Streptomyces coelicolor SCO4298 Carboxylic ester hydrolase

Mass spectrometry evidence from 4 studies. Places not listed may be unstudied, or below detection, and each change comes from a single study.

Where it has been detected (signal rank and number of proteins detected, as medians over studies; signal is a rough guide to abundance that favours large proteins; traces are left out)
- cultured cells | #670 of 1900 (4 studies, 650 to 1000)

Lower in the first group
- mycelium of Streptomyces coelicolor M1152 from batch fermentations vs mycelium of Streptomyces coelicolor M145 from batch fermentations; M1152 vs M145 at 33 h after inoculation: 1.5x (n=3)
- Streptomyces coelicolor colonies grown on SFM agar; strain 2H1A vs wild type: 5.1x (n=3)
- Streptomyces coelicolor colonies grown on SFM agar; strain 2H1I vs wild type: 1.7x (n=3)
- Streptomyces coelicolor colonies grown on SFM agar; strain 8H1B vs wild type: 2.5x (n=3)
- Streptomyces coelicolor colonies grown on SFM agar; strain 9H1A vs wild type: 1.7x (n=3)
- Streptomyces coelicolor colonies grown on SFM agar; strain 9H1B vs wild type: 2.7x (n=3)